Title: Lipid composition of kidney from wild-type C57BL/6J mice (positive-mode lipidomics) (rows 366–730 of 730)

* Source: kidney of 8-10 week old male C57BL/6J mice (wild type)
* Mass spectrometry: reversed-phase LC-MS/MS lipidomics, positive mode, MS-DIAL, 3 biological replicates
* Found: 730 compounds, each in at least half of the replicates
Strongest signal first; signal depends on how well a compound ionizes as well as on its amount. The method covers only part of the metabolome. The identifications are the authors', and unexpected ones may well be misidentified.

* PS 34:2
* DG 20:0_18:2
* LPE O-18:2
* SM 45:1;O3
* SM 35:1;O2
* PC 42:8
* PC 42:6
* PI 34:1
* SM 32:1;O2
* TG 22:6_22:6_22:6
* TG 18:0_22:6_22:6
* SM 44:2;O2
* DG 17:0_18:2
* DG 18:0_18:0
* CE 18:1
* PC O-30:0
* TG 18:2_22:4_22:6
* SHexCer 18:1;O2/15:0;O
* LPC 17:0
* Hex2Cer 18:1;O2/24:0
* TG 18:0_20:4_20:4
* PE 39:4
* PE P-18:0/22:5
* DG 24:1_18:2
* PS 38:4
* PE 35:2
* PC O-42:9
* TG 18:0_20:1_22:6
* TG 16:0_18:2_16:4
* PC 37:3
* TG 22:5_22:6_22:6
* CoQ10
* PI 40:5
* SM 42:3;O2
* NAE 14:0
* TG 18:0_18:0_22:6
* TG 14:0_15:0_18:1
* Cer 18:2;O2/28:5
* DG 17:0_18:1
* PC O-30:1
* Hex2Cer 18:2;O2/16:0
* DG 19:0_18:1
* DG 18:1_20:5
* TG 14:0_16:0_17:0
* LPC O-18:1
* PC 35:3
* TG 8:0_16:0_18:1
* PC 36:0
* PE P-17:0/20:4
* SM 34:1;O3
* TG 18:1_18:2_24:5
* TG 14:0_16:1_18:3
* PC 41:7
* TG 16:0_17:0_20:1
* SM 58:3;O3
* DG 15:0_18:2
* PS 36:3
* SM 18:2;O2/18:0
* SM 40:1;O3
* DG 14:0_16:1
* TG 16:0_17:0_18:0
* PC 32:1
* PE P-18:0/18:1
* TG 18:1_18:2_24:6
* PC 40:3
* Hex2Cer 18:2;O2/24:0
* Cer 18:2;O2/23:0
* SM 40:0;O2
* TG 16:0_18:1_24:1
* DG 16:1_18:3
* PE P-16:0/22:4
* LPC 20:3
* PE O-40:8
* PC 34:4
* TG 18:0_20:4_22:6
* DG 16:0_20:5
* TG 18:2_20:5_22:6
* LPC 20:1
* PC 42:11
* DG 18:1_22:5
* SM 38:2;O2
* DG 17:1_18:1
* PC 42:2
* SHexCer 16:0;O2/18:2
* Cer 18:2;O2/22:0
* DG 12:0_18:2
* DG 15:0_18:1
* PG 16:0_16:0
* BMP 18:2_22:6
* TG 16:1_18:2_20:5
* PC O-44:11
* SM 50:2;O3
* PI 36:1
* PC 22:1_20:4
* PI 36:5
* CL 38:4_38:5
* DG 17:1_18:2
* PC 40:1
* PG 38:4
* TG 23:0_18:1_18:2
* SHexCer 18:1;O2/22:0;O
* PE 16:0_16:0
* PC 42:1
* CE 22:5
* PI 37:4
* Cer 18:1;O2/25:0
* PE P-18:1/22:5
* PC 39:7
* LPC 20:5
* PC O-40:1
* CASE 22:6
* LPC 19:0
* TG 18:1_22:1_22:6
* SM 52:3;O3
* CL 36:4_36:5
* TG 18:0_19:0_18:1
* PE P-18:1/18:1
* PE 38:3
* SM 41:1;O3
* LPE 20:5
* CL 34:3_36:3
* PS 37:4
* TG 18:2_18:4_22:6
* PC 40:4
* TG 16:0_18:0_20:0
* DG 18:1_24:1
* SM 41:2;O2
* TG 18:2_18:2_18:4
* TG 12:0_14:0_16:0
* HexCer 18:1;O2/16:0
* PC 38:7
* SM 52:2;O3
* LPC 20:0
* PE P-20:2/22:6
* TG 19:0_18:1_20:1
* DG 19:1_18:2
* TG 18:0_20:0_18:1
* TG 18:2_18:2_16:4
* TG 11:0_18:1_18:2
* TG 18:1_17:2_19:2
* DG 18:0_20:5
* TG 24:0_18:1_18:2
* SM 51:3;O3
* Cer 18:2;O2/25:0
* TG 10:0_18:1_18:3
* SM 50:3;O3
* CL 34:3_36:4
* DG 12:0_16:0
* PC O-40:5
* TG O-18:1_16:0_16:0
* CL 38:4_38:4
* LPC 15:1
* PE 40:1
* TG 12:0_16:0_16:1
* PC O-42:0
* HexCer 18:0;O3/24:0;O
* TG O-18:1_16:0_18:2
* PC 44:4
* DG O-18:0/22:6
* TG 24:1_18:2_18:2
* PE P-20:0/22:6
* PE 16:1_18:2
* PI 39:4
* SM 41:0;O2
* Cer 18:0;O2/22:0
* Cer 20:1;O2/24:0
* CAR 22:6
* PS 39:6
* LPC 22:5
* DG 22:0_18:1
* SM 45:2;O3
* PC 43:9
* TG O-16:0_18:1_18:1
* PI 40:7
* PC O-32:2
* DG 20:3_22:6
* PC 37:2
* TG 17:1_18:2_18:2
* CAR 20:0
* TG 19:1_22:1_18:2
* HexCer 18:2;O2/16:0
* PC O-31:0
* DG O-18:1/22:6
* TG 16:0_18:1_26:1
* PE 36:1
* CE 22:4
* PE P-20:0/20:4
* CE 20:3
* LPE 17:0
* LPC 16:1
* TG 13:0_16:0_22:6
* HexCer 18:2;O2/24:0
* DG O-18:1_16:0
* SM 42:2;O3
* PE 34:0
* CAR 20:1
* PE 38:1
* TG 16:0_24:0_18:1
* Cer 18:2;O2/26:0
* PI 38:2
* PE 42:2
* SHexCer 18:1;O2/24:0;O
* TG O-18:0_16:1_16:1
* SM 18:2;O2/25:0
* PC 30:0
* TG 20:3_22:6_22:6
* DG 18:0_22:5
* Cer 18:1;O2/18:0
* PE 36:6
* PE 18:0_20:2
* PS 42:10
* TG 14:0_15:0_16:1
* LPE O-18:3
* PI 39:6
* Cer 18:0;O2/16:0
* PC 39:4
* TG 20:4_22:6_22:6
* SM 36:0;O2
* PC 35:0
* TG O-16:0_18:1_22:5
* TG 22:1_18:2_22:6
* PE 37:5
* CAR 24:0
* PI 32:1
* CL 38:4_40:8
* PI 40:4
* TG 14:0_15:0_16:0
* CE 16:1
* LPC 24:0
* PE 41:6
* Cer 18:1;O2/20:0
* SM 60:3;O3
* TG 18:1_26:1_18:2
* PE O-36:5
* PE P-18:0/20:3
* PC 40:10
* TG 8:0_16:0_16:0
* Hex2Cer 18:1;O2/24:1
* TG 20:3_20:5_24:6
* PC 39:2
* LPC 20:2
* TG 21:0_18:1_18:1
* TG 9:0_16:0_18:2
* TG 17:0_17:0_17:0
* SM 58:4;O3
* HexCer 43:1;O4
* PC 44:9
* PE P-18:0/20:1
* CL 36:4_38:7
* DG O-16:0/24:6
* TG 9:0_16:0_18:1
* PE P-20:1/22:6
* SM 42:3;O3
* NAE 17:1
* Hex2Cer 18:2;O2/24:1
* CE 16:0
* SM 38:0;O2
* SM 56:2;O3
* CE 18:3
* DG 15:0_16:0
* NAE 21:1
* TG 18:2_24:5_22:6
* Cer 18:2;O2/24:2
* TG O-18:0_16:0_18:1
* HexCer 18:0;O3/23:0;O
* TG 22:1_18:2_22:5
* TG 11:0_18:1_18:3
* PS 38:6
* SM 35:2;O2
* DG 24:0_18:1
* HexCer 18:1;O2/22:0
* SM 59:2;O2
* CAR 22:1
* PC O-42:7
* PC 44:5
* TG 16:0_24:1_22:6
* PE P-16:0/20:3
* PE 37:2
* TG 16:0_26:0_18:1
* TG 9:0_18:1_18:2
* PE 35:1
* SM 44:1;O3
* HexCer 18:1;O2/23:0
* SM 18:1;O2/24:2
* PE 39:7
* DG O-18:0_16:0
* DG O-14:0/22:6
* TG 16:1_18:2_16:4
* DG O-16:0/22:5
* SHexCer 18:1;O2/24:0
* PS 35:2
* CL 32:2_36:4
* PE 36:5
* TG 16:0_18:0_19:0
* TG 26:0_18:1_18:2
* CE 20:1
* PC O-40:4
* CAR 16:1
* PI 35:2
* TG O-16:0_16:0_16:0
* PE 40:5
* Cer 18:2;O2/26:1
* PE P-19:0/20:4
* TG 18:1_20:1_24:5
* TG 12:0_16:1_22:6
* SM 58:2;O3
* LPC 22:0
* Hex2Cer 17:0;O2/26:0
* TG O-18:1_18:1_18:1
* PC 42:5
* PE 32:1
* HexCer 18:1;O2/24:1
* CAR 20:2
* HexCer 18:0;O3/24:1;O
* CL 32:2_36:3
* TG 16:0_23:0_18:1
* SM 53:3;O3
* TG 24:0_18:1_20:1
* PC 38:8
* TG 22:5_22:5_22:6
* LPE 16:1
* PC 39:3
* SM 60:2;O3
* TG 18:0_23:0_18:2
* DG 20:2_22:6
* NAE 17:0
* CE 18:0
* CAR 20:5
* TG 24:1_18:2_20:2
* DG 21:1_18:2
* DG 16:0_24:0
* DG O-16:0_16:0
* PC 28:0
* SM 43:3;O2
* TG 21:0_18:1_20:1
* PC 40:9
* BMP 20:5_22:6
* TG O-20:0_16:0_18:2
* Hex2Cer 18:2;O2/22:0
* PI 35:1
* CAR 22:0
* PE P-18:0/16:0
* PS 40:6
* TG 25:0_18:1_18:2
* TG 16:0_18:0_22:0
* CAR 24:1
* LPC 24:1
* TG 20:5_22:6_22:6
* PE 40:2
* PC 32:3
* Hex2Cer 18:1;O2/22:0
* TG O-16:1_18:0_18:0
* TG O-22:1_16:0_16:0
* SM 34:2;O3
* CASE 18:1
* TG 19:1_24:1_18:2
* PC O-36:0
* TG O-14:1_16:0_18:1
* PI 40:8
* TG O-20:0_18:1_18:2
* PC 34:5
* TG 24:5_22:6_22:6
* TG 18:1_22:1_24:5
* DG 13:1_22:6
* PS 44:11